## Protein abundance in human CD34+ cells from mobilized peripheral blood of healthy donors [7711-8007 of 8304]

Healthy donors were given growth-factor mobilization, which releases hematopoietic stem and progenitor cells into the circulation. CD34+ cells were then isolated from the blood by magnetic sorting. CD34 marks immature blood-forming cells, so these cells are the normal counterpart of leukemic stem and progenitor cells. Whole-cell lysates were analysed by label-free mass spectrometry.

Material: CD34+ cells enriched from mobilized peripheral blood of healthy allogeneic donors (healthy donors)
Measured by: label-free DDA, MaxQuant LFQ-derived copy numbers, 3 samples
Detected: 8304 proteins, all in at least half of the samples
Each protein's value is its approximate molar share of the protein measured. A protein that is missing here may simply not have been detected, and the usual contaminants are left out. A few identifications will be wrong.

| Rank | Gene | Share (ppm) |
| --- | --- | --- |
| 7711 | GPAM | 0.023 |
| 7712 | R3HCC1L | 0.023 |
| 7713 | CDCA2 | 0.023 |
| 7714 | COX10 | 0.023 |
| 7715 | TOPORS | 0.023 |
| 7716 | LATS1 | 0.023 |
| 7717 | ZFP62 | 0.023 |
| 7718 | EZH1 | 0.023 |
| 7719 | DNAH8 | 0.023 |
| 7720 | SLC36A1 | 0.022 |
| 7721 | BBS7 | 0.022 |
| 7722 | SLC7A1 | 0.022 |
| 7723 | SLC25A35 | 0.022 |
| 7724 | FBRS | 0.022 |
| 7725 | PSEN2 | 0.022 |
| 7726 | NDNF | 0.022 |
| 7727 | MSH4 | 0.022 |
| 7728 | SLC37A1 | 0.022 |
| 7729 | PZP | 0.022 |
| 7730 | PLCG1 | 0.022 |
| 7731 | ULK1 | 0.022 |
| 7732 | TEX2 | 0.022 |
| 7733 | HEXD | 0.022 |
| 7734 | SLC39A10 | 0.022 |
| 7735 | TMEM39A | 0.022 |
| 7736 | SHPRH | 0.022 |
| 7737 | BBS2 | 0.022 |
| 7738 | SNAPC4 | 0.022 |
| 7739 | TAGAP | 0.022 |
| 7740 | GTPBP2 | 0.022 |
| 7741 | ABCA2 | 0.022 |
| 7742 | ESAM | 0.022 |
| 7743 | TENM1 | 0.022 |
| 7744 | TUBE1 | 0.022 |
| 7745 | PLK1 | 0.022 |
| 7746 | VWA5B2 | 0.022 |
| 7747 | MTCL2 | 0.022 |
| 7748 | ZCCHC7 | 0.022 |
| 7749 | CDK5RAP2 | 0.022 |
| 7750 | TTC14 | 0.022 |
| 7751 | ATP4A | 0.021 |
| 7752 | TYSND1 | 0.021 |
| 7753 | TSNARE1 | 0.021 |
| 7754 | S100PBP | 0.021 |
| 7755 | SHROOM2 | 0.021 |
| 7756 | SPATA31H1 | 0.021 |
| 7757 | FAM200C | 0.021 |
| 7758 | LIAS | 0.021 |
| 7759 | RPGRIP1L | 0.021 |
| 7760 | SLC25A28 | 0.021 |
| 7761 | TANC2 | 0.021 |
| 7762 | WDR25 | 0.021 |
| 7763 | NEDD9 | 0.021 |
| 7764 | CENPF | 0.021 |
| 7765 | GGNBP2 | 0.021 |
| 7766 | ARHGEF10 | 0.021 |
| 7767 | ETV3 | 0.021 |
| 7768 | TFR2 | 0.021 |
| 7769 | CAMK1 | 0.021 |
| 7770 | KIF16B | 0.021 |
| 7771 | ZHX3 | 0.021 |
| 7772 | MRFAP1L2 | 0.021 |
| 7773 | KLHL26 | 0.021 |
| 7774 | FIGNL1 | 0.021 |
| 7775 | LMF1 | 0.021 |
| 7776 | TCF7 | 0.021 |
| 7777 | JRK | 0.021 |
| 7778 | CDC42BPB | 0.02 |
| 7779 | MED13 | 0.02 |
| 7780 | ARHGEF15 | 0.02 |
| 7781 | NLRP1 | 0.02 |
| 7782 | WASL | 0.02 |
| 7783 | DNAJC6 | 0.02 |
| 7784 | B3GNT8 | 0.02 |
| 7785 | ZNF770 | 0.02 |
| 7786 | IRF1 | 0.02 |
| 7787 | GASK1B | 0.02 |
| 7788 | ARHGEF17 | 0.02 |
| 7789 | GNPTAB | 0.02 |
| 7790 | RFFL | 0.02 |
| 7791 | MCL1 | 0.02 |
| 7792 | ZBTB37 | 0.02 |
| 7793 | CLCN3 | 0.02 |
| 7794 | ZNF806 | 0.02 |
| 7795 | DIAPH3 | 0.02 |
| 7796 | ATP7A | 0.02 |
| 7797 | DVL1 | 0.02 |
| 7798 | SBF2 | 0.02 |
| 7799 | LCK | 0.02 |
| 7800 | LBP | 0.02 |
| 7801 | ZSCAN2 | 0.02 |
| 7802 | NPAT | 0.02 |
| 7803 | LZTR1 | 0.02 |
| 7804 | LRRC28 | 0.02 |
| 7805 | ANKRD11 | 0.02 |
| 7806 | ZNF502 | 0.02 |
| 7807 | PEX2 | 0.019 |
| 7808 | NUSAP1 | 0.019 |
| 7809 | TRAM2 | 0.019 |
| 7810 | ZNF391 | 0.019 |
| 7811 | CUL9 | 0.019 |
| 7812 | GLB1L2 | 0.019 |
| 7813 | RNF135 | 0.019 |
| 7814 | DCAF15 | 0.019 |
| 7815 | TNFRSF11B | 0.019 |
| 7816 | CDKN1A | 0.019 |
| 7817 | MLLT6 | 0.019 |
| 7818 | COP1 | 0.019 |
| 7819 | ZHX1 | 0.019 |
| 7820 | GAB3 | 0.019 |
| 7821 | MAP3K15 | 0.019 |
| 7822 | FAM193A | 0.019 |
| 7823 | DNAJC14 | 0.019 |
| 7824 | FBXO47 | 0.019 |
| 7825 | FBXO21 | 0.019 |
| 7826 | RPUSD1 | 0.019 |
| 7827 | DENND5A | 0.019 |
| 7828 | PRDM15 | 0.019 |
| 7829 | ZNF174 | 0.019 |
| 7830 | KIDINS220 | 0.019 |
| 7831 | ZBTB4 | 0.019 |
| 7832 | TMEM168 | 0.019 |
| 7833 | LMTK2 | 0.019 |
| 7834 | PLEKHA1 | 0.019 |
| 7835 | PPP1R13L | 0.019 |
| 7836 | ZNF852 | 0.018 |
| 7837 | KAT2B | 0.018 |
| 7838 | HERC1 | 0.018 |
| 7839 | USP32 | 0.018 |
| 7840 | RALGAPA1 | 0.018 |
| 7841 | B3GALNT1 | 0.018 |
| 7842 | AASDH | 0.018 |
| 7843 | ZBED4 | 0.018 |
| 7844 | KATNBL1 | 0.018 |
| 7845 | MRC2 | 0.018 |
| 7846 | SH3PXD2B | 0.018 |
| 7847 | TNFAIP8L3 | 0.018 |
| 7848 | TSPYL4 | 0.018 |
| 7849 | UBOX5 | 0.018 |
| 7850 | KLHDC3 | 0.018 |
| 7851 | PGLYRP2 | 0.018 |
| 7852 | SLC29A3 | 0.018 |
| 7853 | USP6 | 0.018 |
| 7854 | VPS13D | 0.018 |
| 7855 | TMTC3 | 0.018 |
| 7856 | SCAPER | 0.018 |
| 7857 | PEX26 | 0.018 |
| 7858 | ABCC10 | 0.018 |
| 7859 | UBXN2B | 0.018 |
| 7860 | CLN3 | 0.018 |
| 7861 | ST3GAL2 | 0.018 |
| 7862 | ZNF395 | 0.018 |
| 7863 | EURL | 0.018 |
| 7864 | NR2F6 | 0.018 |
| 7865 | HERC3 | 0.018 |
| 7866 | LPIN2 | 0.018 |
| 7867 | SNX16 | 0.017 |
| 7868 | IGSF8 | 0.017 |
| 7869 | ADGRB3 | 0.017 |
| 7870 | TNFAIP3 | 0.017 |
| 7871 | FMO4 | 0.017 |
| 7872 | ATXN7L1 | 0.017 |
| 7873 | ZNF410 | 0.017 |
| 7874 | KMT2C | 0.017 |
| 7875 | ZNF624 | 0.017 |
| 7876 | STON1 | 0.017 |
| 7877 | TMEM127 | 0.017 |
| 7878 | ZSWIM3 | 0.017 |
| 7879 | C14orf93 | 0.017 |
| 7880 | ZBTB5 | 0.017 |
| 7881 | SEL1L3 | 0.017 |
| 7882 | SIGLEC10 | 0.017 |
| 7883 | CHD6 | 0.017 |
| 7884 | TRAF1 | 0.017 |
| 7885 | SLC35F2 | 0.017 |
| 7886 | ARHGAP29 | 0.017 |
| 7887 | SLC4A2 | 0.017 |
| 7888 | DSTYK | 0.017 |
| 7889 | PRDM16 | 0.017 |
| 7890 | LRRK1 | 0.017 |
| 7891 | HASPIN | 0.017 |
| 7892 | SKA3 | 0.017 |
| 7893 | SLC27A6 | 0.017 |
| 7894 | TMEM62 | 0.016 |
| 7895 | RARA | 0.016 |
| 7896 | MTRR | 0.016 |
| 7897 | CARD10 | 0.016 |
| 7898 | ERMARD | 0.016 |
| 7899 | RUSC1 | 0.016 |
| 7900 | NAV1 | 0.016 |
| 7901 | TBC1D3E | 0.016 |
| 7902 | HEATR5A | 0.016 |
| 7903 | DNAH17 | 0.016 |
| 7904 | BRAF | 0.016 |
| 7905 | HIPK1 | 0.016 |
| 7906 | ZNF837 | 0.016 |
| 7907 | ZNF554 | 0.016 |
| 7908 | ZNF202 | 0.016 |
| 7909 | INO80D | 0.016 |
| 7910 | ALG13 | 0.016 |
| 7911 | ZNF304 | 0.016 |
| 7912 | LDHAL6B | 0.015 |
| 7913 | CPM | 0.015 |
| 7914 | SLAIN1 | 0.015 |
| 7915 | TBKBP1 | 0.015 |
| 7916 | BACH2 | 0.015 |
| 7917 | CCDC186 | 0.015 |
| 7918 | ZC3H3 | 0.015 |
| 7919 | TTC7A | 0.015 |
| 7920 | KIF3A | 0.015 |
| 7921 | GRK3 | 0.015 |
| 7922 | RTEL1 | 0.015 |
| 7923 | UNC13A | 0.015 |
| 7924 | MCOLN1 | 0.015 |
| 7925 | UBXN11 | 0.015 |
| 7926 | GAS6 | 0.015 |
| 7927 | RAI14 | 0.015 |
| 7928 | CFH | 0.015 |
| 7929 | DHX32 | 0.015 |
| 7930 | BRCA1 | 0.015 |
| 7931 | ABHD13 | 0.015 |
| 7932 | OSBPL5 | 0.015 |
| 7933 | ZNF274 | 0.015 |
| 7934 | CDK5RAP1 | 0.015 |
| 7935 | TMCO3 | 0.015 |
| 7936 | ZNF106 | 0.015 |
| 7937 | ADCK5 | 0.015 |
| 7938 | ROBO3 | 0.015 |
| 7939 | SLC5A6 | 0.015 |
| 7940 | GRAP2 | 0.015 |
| 7941 | ZNF358 | 0.015 |
| 7942 | MCTP1 | 0.015 |
| 7943 | PRKCE | 0.014 |
| 7944 | PIP5K1A | 0.014 |
| 7945 | HERPUD1 | 0.014 |
| 7946 | ZNF585B | 0.014 |
| 7947 | OBSL1 | 0.014 |
| 7948 | ZNF526 | 0.014 |
| 7949 | DYNC2I2 | 0.014 |
| 7950 | ZNF286B | 0.014 |
| 7951 | DCAF10 | 0.014 |
| 7952 | SKAP1 | 0.014 |
| 7953 | PJA2 | 0.014 |
| 7954 | LILRA1 | 0.014 |
| 7955 | EAF1 | 0.014 |
| 7956 | FAM98C | 0.014 |
| 7957 | DAAM1 | 0.014 |
| 7958 | DTNB | 0.014 |
| 7959 | DCAF17 | 0.014 |
| 7960 | PPIP5K1 | 0.014 |
| 7961 | VPS54 | 0.014 |
| 7962 | LDHAL6A | 0.014 |
| 7963 | KBTBD7 | 0.014 |
| 7964 | C6orf136 | 0.014 |
| 7965 | DGKH | 0.014 |
| 7966 | MELTF | 0.014 |
| 7967 | VWF | 0.014 |
| 7968 | SLC16A7 | 0.013 |
| 7969 | TNRC6A | 0.013 |
| 7970 | FAM234B | 0.013 |
| 7971 | TAF1B | 0.013 |
| 7972 | RIN1 | 0.013 |
| 7973 | CEP350 | 0.013 |
| 7974 | CLK4 | 0.013 |
| 7975 | STIM2 | 0.013 |
| 7976 | CEP112 | 0.013 |
| 7977 | EXT2 | 0.013 |
| 7978 | CPXM1 | 0.013 |
| 7979 | SECISBP2 | 0.013 |
| 7980 | ATP2B3 | 0.013 |
| 7981 | DGKQ | 0.013 |
| 7982 | ZBTB34 | 0.013 |
| 7983 | PPP1R12B | 0.013 |
| 7984 | ZNF729 | 0.013 |
| 7985 | MMACHC | 0.013 |
| 7986 | WDR87 | 0.013 |
| 7987 | ZSCAN30 | 0.012 |
| 7988 | RHOQ | 0.012 |
| 7989 | ZFY | 0.012 |
| 7990 | ITGB7 | 0.012 |
| 7991 | HIPK2 | 0.012 |
| 7992 | COL22A1 | 0.012 |
| 7993 | CEP95 | 0.012 |
| 7994 | MYLK | 0.012 |
| 7995 | ATP13A3 | 0.012 |
| 7996 | MFSD9 | 0.012 |
| 7997 | PHF20 | 0.012 |
| 7998 | TMC6 | 0.012 |
| 7999 | BCOR | 0.012 |
| 8000 | MICAL2 | 0.012 |
| 8001 | KLHL10 | 0.012 |
| 8002 | ADAM9 | 0.012 |
| 8003 | CEP164 | 0.012 |
| 8004 | TENT5C | 0.012 |
| 8005 | EAF2 | 0.012 |
| 8006 | TRIM44 | 0.012 |
| 8007 | SLC19A1 | 0.012 |